Proteins of healed wound-edge back skin in mice before hair follicle neogenesis (rows 1–450 of 2701)

Wound-induced hair follicle neogenesis is a mouse model in which large full-thickness wounds on the back regrow new hair follicles, mostly in the wound centre and less at the periphery. Here the edge region of healed wounds was sampled after the wound had closed but before new follicles began to form. The study links this regeneration to retinoic acid synthesis triggered by double-stranded RNA through the receptor TLR3.

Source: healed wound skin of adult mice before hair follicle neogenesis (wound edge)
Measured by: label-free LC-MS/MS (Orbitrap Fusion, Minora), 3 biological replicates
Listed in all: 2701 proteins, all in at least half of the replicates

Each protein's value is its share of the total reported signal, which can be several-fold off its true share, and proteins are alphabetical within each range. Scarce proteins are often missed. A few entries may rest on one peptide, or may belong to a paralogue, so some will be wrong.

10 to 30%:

| Gene name | Protein |
| --- | --- |
| Alb | Albumin |

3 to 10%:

| Gene | Protein name |
| --- | --- |
| Acta2 | Actin, aortic smooth muscle |
| Krt1 | Keratin, type II cytoskeletal 1 |
| Vim | Vimentin |

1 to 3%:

| Gene name | Name |
| --- | --- |
| Actb | Actin, cytoplasmic 1 |
| Ahnak | AHNAK nucleoprotein (desmoyokin) |
| Col12a1 | Collagen alpha-1(XII) chain |
| Col6a3 | Collagen, type VI, alpha 3 |
| Gm20425 | Predicted gene 20425 |
| Hbb-bs | Beta-globin |
| Hist1h2bq | Histone H2B |
| Krt10 | Keratin, type I cytoskeletal 10 |
| Krt14 | Keratin, type I cytoskeletal 14 |
| Krt5 | Keratin, type II cytoskeletal 5 |
| Serpinh1 | Serpin H1 |

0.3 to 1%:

| Gene | Protein name |
| --- | --- |
| Anxa2 | Annexin A2 |
| Anxa5 | Annexin A5 |
| Apoa1 | Apolipoprotein A-I |
| BC100530 | MCG130175, isoform CRA_b |
| Bgn | Biglycan |
| Col6a1 | Collagen alpha-1(VI) chain |
| Col6a2 | Collagen alpha-2(VI) chain |
| Eef1a1 | Elongation factor 1-alpha 1 |
| Eef2 | Elongation factor 2 |
| Eno1 | Alpha-enolase |
| Fabp5 | Fatty acid-binding protein 5 |
| Flna | Filamin-A |
| H1-3 | Histone H1.3 |
| H2az1 | Histone H2A.Z |
| H4c1 | Histone H4 |
| Hba-a1 | Alpha globin 1 |
| Hsp90ab1 | Heat shock protein HSP 90-beta |
| Hspa5 | Endoplasmic reticulum chaperone BiP |
| Hspa8 | Heat shock cognate 71 kDa protein |
| Krt16 | Keratin, type I cytoskeletal 16 |
| Krt6a | Keratin, type II cytoskeletal 6A |
| Lgals7 | Galectin |
| Lmna | Prelamin-A/C |
| Lum | Lumican |
| Myh9 | Myosin-9 |
| P4hb | Protein disulfide-isomerase |
| Pdia3 | Protein disulfide-isomerase A3 |
| Phb1 | Prohibitin 1 |
| Pkm | Pyruvate kinase PKM |
| Postn | Periostin |
| Ppia | Peptidyl-prolyl cis-trans isomerase A |
| Prdx1 | Peroxiredoxin-1 |
| Psap | Prosaposin |
| Serpina1d | Alpha-1-antitrypsin 1-4 |
| Serpina3k | Serine (or cysteine) peptidase inhibitor, clade A, member 3K |
| Sfn | 14-3-3 protein sigma |
| Sptan1 | Spectrin alpha chain, non-erythrocytic 1 |
| Tnc | Tenascin |
| Tuba1a | Tubulin alpha-1A chain |
| Tubb4b | Tubulin beta-4B chain |

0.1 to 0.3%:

| Symbol | Name |
| --- | --- |
| Acta1 | Actin, alpha skeletal muscle |
| Actn4 | Alpha-actinin-4 |
| Ahsg | Alpha-2-HS-glycoprotein |
| Aldoa | Fructose-bisphosphate aldolase |
| Anxa1 | Annexin A1 |
| Anxa6 | Annexin A6 |
| Apoa4 | Apolipoprotein A-IV |
| Aspn | Asporin |
| Atp5f1a | ATP synthase F(1) complex subunit alpha, mitochondrial |
| Atp5f1b | ATP synthase F(1) complex catalytic subunit beta, mitochondrial |
| C3 | Complement C3 |
| Calm4 | Calmodulin-4 |
| Calr | Calreticulin |
| Ces1c | Carboxylesterase 1C |
| Cfl1 | Cofilin-1 |
| Ckap4 | Cytoskeleton-associated protein 4 |
| Cltc | Clathrin heavy chain |
| Col14a1 | Collagen alpha-1(XIV) chain |
| Col1a1 | Collagen alpha-1(I) chain |
| Col1a2 | Collagen alpha-2(I) chain |
| Col3a1 | Collagen alpha-1(III) chain |
| Dcn | Decorin |
| Dsp | Desmoplakin |
| Dync1h1 | Cytoplasmic dynein 1 heavy chain 1 |
| Fga | Fibrinogen alpha chain |
| Flg | Filaggrin |
| Fn1 | Fibronectin |
| Fth1 | Ferritin heavy chain |
| Ftl1 | Ferritin |
| Gapdh | Glyceraldehyde-3-phosphate dehydrogenase |
| Gm20390 | Nucleoside diphosphate kinase |
| Gnb2 | Guanine nucleotide-binding protein G(I)/G(S)/G(T) subunit beta-2 |
| Gsn | Gelsolin |
| Hdlbp | Vigilin |
| Hnrnpa2b1 | Heterogeneous nuclear ribonucleoproteins A2/B1 |
| Hnrnpa3 | Heterogeneous nuclear ribonucleoprotein A3 |
| Hnrnpk | Heterogeneous nuclear ribonucleoprotein K |
| Hpx | Hemopexin |
| Hsp90b1 | Endoplasmin |
| Lcp1 | Plastin-2 |
| Ldha | L-lactate dehydrogenase |
| Lgals1 | Galectin-1 |
| Mdh2 | Malate dehydrogenase, mitochondrial |
| Msn | Moesin |
| Mybbp1a | Myb-binding protein 1A |
| Myh2 | Myosin-2 |
| Myl6 | Myosin light polypeptide 6 |
| Pfn1 | Profilin-1 |
| Pgk1 | Phosphoglycerate kinase 1 |
| Plec | Plectin |
| Ppib | Peptidyl-prolyl cis-trans isomerase B |
| Prdx6 | Peroxiredoxin-6 |
| Pzp | Pregnancy zone protein |
| Rps27a | Ubiquitin-ribosomal protein eS31 fusion protein |
| Rrbp1 | Ribosome-binding protein 1 |
| S100a11 | Protein S100-A11 |
| S100a6 | Protein S100-A6 |
| Sbsn | Suprabasin |
| Serpina1a | Alpha-1-antitrypsin 1-1 |
| Stfa3 | Stefin-3 |
| Tkt | Transketolase |
| Tpm1 | Tropomyosin alpha-1 chain |
| Tpm4 | Tropomyosin alpha-4 chain |
| Ttr | Transthyretin |
| Tubb5 | Tubulin beta-5 chain |
| Vcl | Vinculin |
| Vcp | Transitional endoplasmic reticulum ATPase |
| Ywhaz | 14-3-3 protein zeta/delta |

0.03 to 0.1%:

| Gene name | Protein |
| --- | --- |
| Acadl | Long-chain-specific acyl-CoA dehydrogenase, mitochondrial |
| Aco2 | Aconitate hydratase, mitochondrial |
| Actn1 | Alpha actinin 1a |
| Actr1a | Alpha-centractin |
| Actr3 | Actin-related protein 3 |
| Aebp1 | Adipocyte enhancer-binding protein 1 |
| Ahnak2 | AHNAK nucleoprotein 2 |
| Akr1b1 | Aldo-keto reductase family 1 member B1 |
| Apoa2 | Apolipoprotein A-II |
| Apoe | Apolipoprotein E |
| Arf3 | ADP-ribosylation factor 3 |
| Arf5 | ADP-ribosylation factor 5 |
| Arhgdia | Rho GDP-dissociation inhibitor 1 |
| Asprv1 | Retroviral-like aspartic protease 1 |
| Atp6v1a | V-type proton ATPase catalytic subunit A |
| Ca3 | Carbonic anhydrase 3 |
| Cald1 | Caldesmon 1 |
| Calm1 | Calmodulin-1 |
| Calu | Calumenin |
| Canx | Calnexin |
| Cap1 | Adenylyl cyclase-associated protein 1 |
| Capg | Capping protein (Actin filament), gelsolin-like |
| Capzb | Capping protein (Actin filament) muscle Z-line, beta, isoform CRA_a |
| Cask | Peripheral plasma membrane protein CASK |
| Casp14 | Caspase-14 |
| Cavin1 | Caveolae-associated protein 1 |
| Cct3 | T-complex protein 1 subunit gamma |
| Cct4 | T-complex protein 1 subunit delta |
| Cct8 | T-complex protein 1 subunit theta |
| Cdc42 | Cell division control protein 42 homolog |
| Cep112 | Centrosomal protein of 112 kDa |
| Ckm | Creatine kinase M-type |
| Cndp2 | Cytosolic non-specific dipeptidase |
| Copb1 | Coatomer subunit beta |
| Cotl1 | Coactosin-like protein |
| Crabp1 | Cellular retinoic acid-binding protein 1 |
| Ctsb | Cathepsin B |
| Ctsd | Cathepsin D |
| Cyb5r3 | NADH-cytochrome b5 reductase 3 |
| Ddx3x | ATP-dependent RNA helicase DDX3X |
| Ddx5 | DEAD (Asp-Glu-Ala-Asp) box polypeptide 5 |
| Dmkn | Dermokine |
| Dpysl2 | Dihydropyrimidinase-related protein 2 |
| Dpysl3 | Dihydropyrimidinase-related protein 3 |
| Dsg1a | Desmoglein-1-alpha |
| Dstn | Destrin |
| Eef1d | Elongation factor 1-delta |
| Eef1g | Elongation factor 1-gamma |
| Eif4a1 | Eukaryotic initiation factor 4A-I |
| Eif5a | Eukaryotic translation initiation factor 5A-1 |
| Elavl1 | ELAV-like protein 1 |
| Fabp4 | Fatty acid-binding protein, adipocyte |
| Fasn | Fatty acid synthase |
| Fbn1 | Fibrillin-1 |
| Fgb | Fibrinogen beta chain |
| Fgg | Fibrinogen gamma chain |
| Fkbp10 | Peptidyl-prolyl cis-trans isomerase FKBP10 |
| Fkbp1a | Peptidyl-prolyl cis-trans isomerase FKBP1A |
| Fkbp9 | Peptidyl-prolyl cis-trans isomerase FKBP9 |
| Flg2 | Filaggrin-2 |
| Flnb | Filamin-B |
| Flnc | Filamin-C |
| Gc | Vitamin D-binding protein |
| Gdi2 | Rab GDP dissociation inhibitor beta |
| Glud1 | Glutamate dehydrogenase 1, mitochondrial |
| Gm10036 | Predicted gene 10036 |
| Gm11361 |  |
| H1-4 | Histone H1.4 |
| H1-5 | Histone H1.5 |
| H2ac13 | Histone H2A type 1-I |
| Hist2h3c1 | Histone H3.2 |
| Hmgb1 | High mobility group protein B1 |
| Hnrnpa1 | Heterogeneous nuclear ribonucleoprotein A1 |
| Hnrnph1 | Heterogeneous nuclear ribonucleoprotein H |
| Hnrnpl | Heterogeneous nuclear ribonucleoprotein L |
| Hnrnpm | Heterogeneous nuclear ribonucleoprotein M |
| Hnrnpu | Heterogeneous nuclear ribonucleoprotein U |
| Hsp90aa1 | Heat shock protein HSP 90-alpha |
| Hspa1b | Heat shock 70 kDa protein 1B |
| Hspa9 | Stress-70 protein, mitochondrial |
| Hspb1 | Heat shock protein beta-1 |
| Hspd1 | 60 kDa heat shock protein, mitochondrial |
| Hspg2 | Basement membrane-specific heparan sulfate proteoglycan core protein |
| Ide | Insulin-degrading enzyme |
| Idh1 | Isocitrate dehydrogenase [NADP] cytoplasmic |
| Idh2 | Isocitrate dehydrogenase [NADP], mitochondrial |
| Ikbip | Inhibitor of nuclear factor kappa-B kinase-interacting protein |
| Immt | MICOS complex subunit Mic60 |
| Iqgap1 | Ras GTPase-activating-like protein IQGAP1 |
| Jup | Junction plakoglobin |
| Kng1 | Kininogen-1 |
| Krt15 | Keratin 15, isoform CRA_a |
| Krt17 | Keratin, type I cytoskeletal 17 |
| Krt6b | Keratin, type II cytoskeletal 6B |
| Krt79 | Keratin, type II cytoskeletal 79 |
| Lgals3 | Galectin-3 |
| Lmnb1 | Lamin-B1 |
| Ltf | Lactotransferrin |
| Map4 | Microtubule-associated protein 4 |
| Marcks | Myristoylated alanine-rich C-kinase substrate |
| Mdh1 | Malate dehydrogenase, cytoplasmic |
| Mug1 | Murinoglobulin-1 |
| Myh1 | Myosin-1 |
| Myl1 | Myosin light chain 1/3, skeletal muscle isoform |
| Myl12a | Myosin, light chain 12A, regulatory, non-sarcomeric |
| Ncam1 | Neural cell adhesion molecule 1 |
| Ncl | Nucleolin |
| Ogn | Mimecan |
| Pa2g4 | Proliferation-associated 2G4 |
| Pabpc1 | Polyadenylate-binding protein 1 |
| Pcbp1 | Poly(rC)-binding protein 1 |
| Pdia4 | Protein disulfide-isomerase A4 |
| Pdia6 | Protein disulfide-isomerase A6 |
| Pgam1 | Phosphoglycerate mutase 1 |
| Pgd | 6-phosphogluconate dehydrogenase, decarboxylating |
| Pkp1 | Plakophilin-1 |
| Plg | Plasminogen |
| Ppic | Peptidyl-prolyl cis-trans isomerase C |
| Ppm1g | Protein phosphatase 1G |
| Prdx2 | Peroxiredoxin-2 |
| Prdx5 | Peroxiredoxin-5, mitochondrial |
| Pygb | Glycogen phosphorylase, brain form |
| Rab11b | Ras-related protein Rab-11B |
| Rab1a | Ras-related protein Rab-1A |
| Rab7a | Ras-related protein Rab-7a |
| Rack1 | Small ribosomal subunit protein RACK1 |
| Ran | GTP-binding nuclear protein Ran |
| Rcn3 | Reticulocalbin-3 |
| Rhoa | Transforming protein RhoA |
| Rnf213 | E3 ubiquitin-protein ligase RNF213 |
| Rnh1 | Ribonuclease inhibitor |
| Rpl10a | Ribosomal protein |
| Rpl12 | Large ribosomal subunit protein uL11 |
| Rpl13 | Large ribosomal subunit protein eL13 |
| Rpl23a-ps3 | Ribosomal protein L23A, pseudogene 3 |
| Rpl26 | Large ribosomal subunit protein uL24 |
| Rpl4 | Large ribosomal subunit protein uL4 |
| Rpl5 | Large ribosomal subunit protein uL18 |
| Rpl7 | Large ribosomal subunit protein uL30 |
| Rpl7a | Large ribosomal subunit protein eL8 |
| Rplp0 | Large ribosomal subunit protein uL10 |
| Rplp2 | Large ribosomal subunit protein P2 |
| Rpn1 | Dolichyl-diphosphooligosaccharide--protein glycosyltransferase subunit 1 |
| Rps11 | Small ribosomal subunit protein uS17 |
| Rps12 | 40S ribosomal protein S12 |
| Rps14 | Small ribosomal subunit protein uS11 |
| Rps15a | Small ribosomal subunit protein uS8 |
| Rps19 | Small ribosomal subunit protein eS19 |
| Rps2 | Small ribosomal subunit protein uS5 |
| Rps20 | Small ribosomal subunit protein uS10 |
| Rps21 | Small ribosomal subunit protein eS21 |
| Rps26 | Small ribosomal subunit protein eS26 |
| Rps28 | Small ribosomal subunit protein eS28 |
| Rps3 | Small ribosomal subunit protein uS3 |
| Rps3a | Small ribosomal subunit protein eS1 |
| Rps4x | Small ribosomal subunit protein eS4 |
| Rps8 | Small ribosomal subunit protein eS8 |
| Rpsa | Small ribosomal subunit protein uS2 |
| Rptn | Repetin |
| S100a10 | Protein S100-A10 |
| S100a9 | Protein S100-A9 |
| Sept7 | Septin-7 |
| Serpina1b | Alpha-1-antitrypsin 1-2 |
| Serpinb5 | Serpin B5 |
| Serpinb6a | Serine (or cysteine) peptidase inhibitor, clade B, member 6a |
| Serpinf1 | Pigment epithelium-derived factor |
| Slc25a5 | ADP/ATP translocase 2 |
| Sod1 | Superoxide dismutase [Cu-Zn] |
| Sptbn1 | Spectrin beta chain, non-erythrocytic 1 |
| Sucla2 | Succinate--CoA ligase [ADP-forming] subunit beta, mitochondrial |
| Tagln | Transgelin |
| Tagln2 | Transgelin-2 |
| Tgfbi | Transforming growth factor-beta-induced protein ig-h3 |
| Tln1 | Talin-1 |
| Tmed10 | Transmembrane emp24 domain-containing protein 10 |
| Tmsb4x | Thymosin beta-4 |
| Tnn | Tenascin-N |
| Tpi1 | Triosephosphate isomerase |
| Tpm2 | Tropomyosin beta chain |
| Tpm3 | Tropomyosin alpha-3 chain |
| Tpt1 | Translationally-controlled tumor protein |
| Txn | Thioredoxin |
| Txndc5 | Thioredoxin domain-containing protein 5 |
| Uba1 | Ubiquitin-like modifier-activating enzyme 1 |
| Vat1 | Synaptic vesicle membrane protein VAT-1 homolog |
| Wdr1 | WD repeat-containing protein 1 |
| Ywhab | 14-3-3 protein beta/alpha |
| Ywhae | 14-3-3 protein epsilon |
| Ywhag | 14-3-3 protein gamma |
| Ywhah | 14-3-3 protein eta |

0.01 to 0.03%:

| Gene | Name |
| --- | --- |
| Actr2 | Actin-related protein 2 |
| Ahcy | Adenosylhomocysteinase |
| Akr1a1 | Aldo-keto reductase family 1 member A1 |
| Aldh2 | Aldehyde dehydrogenase, mitochondrial |
| Anxa4 | Annexin A4 |
| Anxa7 | Annexin A7 |
| Anxa8 | Annexin A8 |
| Arcn1 | Coatomer subunit delta |
| Arf4 | ADP-ribosylation factor 4 |
| Arg1 | Arginase-1 |
| Arpc2 | Actin-related protein 2/3 complex subunit 2 |
| Arpc4 | Actin-related protein 2/3 complex subunit 4 |
| Atp1a1 | Sodium/potassium-transporting ATPase subunit alpha-1 |
| Atp2a2 | Sarcoplasmic/endoplasmic reticulum calcium ATPase 2 |
| Capn2 | Calpain-2 catalytic subunit |
| Capza1 | Capping protein (Actin filament) muscle Z-line, alpha 1 |
| Cav1 | Caveolin-1 |
| Cct2 | T-complex protein 1 subunit beta |
| Cct6a | T-complex protein 1 subunit zeta |
| Cfh | Complement factor H |
| Clic1 | Chloride intracellular channel protein 1 |
| Clta | Clathrin light chain |
| Col2a1 | Collagen alpha-1(II) chain |
| Copa | Coatomer subunit alpha |
| Copb2 | Coatomer subunit beta' |
| Copg1 | Coatomer subunit gamma-1 |
| Coro1a | Coronin-1A |
| Cox6c | Cytochrome c oxidase subunit 6C |
| Cp | Ceruloplasmin |
| Cs | Citrate synthase, mitochondrial |
| Csta | Cystatin-A |
| Cthrc1 | Collagen triple helix repeat-containing protein 1 |
| Ddost | Dolichyl-diphosphooligosaccharide--protein glycosyltransferase 48 kDa subunit |
| Ddx17 | DEAD (Asp-Glu-Ala-Asp) box polypeptide 17, isoform CRA_a |
| Ddx39b | Spliceosome RNA helicase Ddx39b |
| Des | Desmin |
| Dhx9 | ATP-dependent RNA helicase A |
| Eef1b | Elongation factor 1-beta |
| Ehd2 | EH domain-containing protein 2 |
| Erp29 | Endoplasmic reticulum resident protein 29 |
| Etfb | Electron transfer flavoprotein subunit beta |
| Ezr | Ezrin |
| Fam25a | Protein FAM25A |
| Fbln2 | Fibulin-2 |
| Fscn1 | Fascin |
| Ganab | Neutral alpha-glucosidase AB |
| Gm20547 | Predicted gene 20547 |
| Gnai2 | Guanine nucleotide-binding protein G(i) subunit alpha-2 |
| Got2 | Aspartate aminotransferase, mitochondrial |
| Gpi | Glucose-6-phosphate isomerase |
| Gsto1 | Glutathione S-transferase omega-1 |
| H2-D1 | H-2 class I histocompatibility antigen, D-B alpha chain |
| Hadha | Trifunctional enzyme subunit alpha, mitochondrial |
| Hadhb | Trifunctional enzyme subunit beta, mitochondrial |
| Hal | Histidine ammonia-lyase |
| Hmgb2 | High mobility group protein B2 |
| Hnrnpd | Heterogeneous nuclear ribonucleoprotein D0 |
| Hrg | Histidine-rich glycoprotein |
| Hrnr | Hornerin |
| Hspa4 | Heat shock 70 kDa protein 4 |
| Itga11 | Integrin alpha-11 |
| Itgb1 | Integrin beta-1 |
| Krt82 | Keratin, type II cuticular Hb2 |
| Lamp2 | Lysosome-associated membrane glycoprotein 2 |
| Lasp1 | LIM and SH3 domain protein 1 |
| Lrp1 | Low density lipoprotein receptor-related protein 1 |
| Lrrc59 | Leucine-rich repeat-containing protein 59 |
| Mapk1 | Mitogen-activated protein kinase 1 |
| Mapre1 | Microtubule-associated protein RP/EB family member 1 |
| Mif | Macrophage migration inhibitory factor |
| Myh10 | Myosin-10 |
| Myh4 | Myosin-4 |
| Myl11 | Myosin regulatory light chain 11 |
| Myof | Myoferlin |
| Npm1 | Nucleophosmin |
| Nucb1 | Nucleobindin-1 |
| P4ha2 | Procollagen-proline, 2-oxoglutarate 4-dioxygenase (Proline 4-hydroxylase), alpha II polypeptide, isoform CRA_f |
| Palld | Palladin |
| Pebp1 | Phosphatidylethanolamine-binding protein 1 |
| Pls3 | Plastin-3 |
| Ppp2r1a | Serine/threonine-protein phosphatase 2A 65 kDa regulatory subunit A alpha isoform |
| Psma7 | Proteasome subunit alpha type-7 |
| Psme1 | Proteasome activator complex subunit 1 |
| Ptbp1 | Polypyrimidine tract-binding protein 1 |
| Ptk7 | Inactive tyrosine-protein kinase 7 |
| Ptms | Parathymosin |
| Pvalb | Parvalbumin alpha |
| Rab14 | Ras-related protein Rab-14 |
| Rab5c | Ras-related protein Rab-5C |
| Rcn1 | Reticulocalbin-1 |
| Rpl10 | Large ribosomal subunit protein uL16 |
| Rpl17 | Large ribosomal subunit protein uL22 |
| Rpl18 | Large ribosomal subunit protein eL18 |
| Rpl22 | Large ribosomal subunit protein eL22 |
| Rpl23 | Large ribosomal subunit protein uL14 |
| Rpl27 | Large ribosomal subunit protein eL27 |
| Rpl27a | Large ribosomal subunit protein uL15 |
| Rpl3 | Large ribosomal subunit protein uL3 |
| Rpl31 | 60S ribosomal protein L31 |
| Rpl6 | Large ribosomal subunit protein eL6 |
| Rpl8 | Large ribosomal subunit protein uL2 |
| Rpn2 | Dolichyl-diphosphooligosaccharide--protein glycosyltransferase subunit 2 |
| Rps10 | Small ribosomal subunit protein eS10 |
| Rps13 | Small ribosomal subunit protein uS15 |
| Rps16 | Small ribosomal subunit protein uS9 |
| Rps25 | Small ribosomal subunit protein eS25 |
| Rps5 | Small ribosomal subunit protein uS7 |
| Rps6 | Small ribosomal subunit protein eS6 |
| Rps7 | Small ribosomal subunit protein eS7 |
| Rps9 | Small ribosomal subunit protein uS4 |
| Scpep1 | Retinoid-inducible serine carboxypeptidase |
| Sec31a | Protein transport protein Sec31A |
| Serpina1e | Alpha-1-antitrypsin 1-5 |
| Set | Protein SET |
| Sfpq | Splicing factor, proline- and glutamine-rich |
| Slc25a3 | MCG10343, isoform CRA_b |
| Slc25a4 | ADP/ATP translocase 1 |
| Snd1 | Staphylococcal nuclease domain-containing protein 1 |
| Sri | Sorcin |
| Srsf1 | Serine/arginine-rich-splicing factor 1 |
| Srsf2 | Serine/arginine-rich splicing factor 2 |
| Ssr1 | Translocon-associated protein subunit alpha |
| Stip1 | Stress-induced-phosphoprotein 1 |
| Stt3a | Dolichyl-diphosphooligosaccharide--protein glycosyltransferase subunit STT3A |
| Syncrip | Heterogeneous nuclear ribonucleoprotein Q |
| Taldo1 | Transaldolase |
| Tcp1 | T-complex protein 1 subunit alpha |
| Tf | Serotransferrin |
| Thy1 | Thy-1 membrane glycoprotein |
| Trim28 | Transcription intermediary factor 1-beta |
| Tubb2a | Tubulin beta-2A chain |
| Tubb6 | Tubulin beta-6 chain |
| Ube2n | Ubiquitin-conjugating enzyme E2 N |
| Vdac1 | Non-selective voltage-gated ion channel VDAC1 |
| Vps35 | Vacuolar protein sorting-associated protein 35 |
| Ywhaq | 14-3-3 protein theta |
| Zyx | Zyxin |

Epidermal keratins (Krt5, Krt14, Krt1, Krt10) sit near the top alongside the injury-associated keratins Krt16 and Krt6a, consistent with regenerating epidermis. Dermal and wound matrix proteins such as collagen VI and XII chains, periostin, tenascin and lumican are prominent, reflecting remodelling connective tissue. The high ranks of albumin and globins come from blood and interstitial fluid held in the tissue.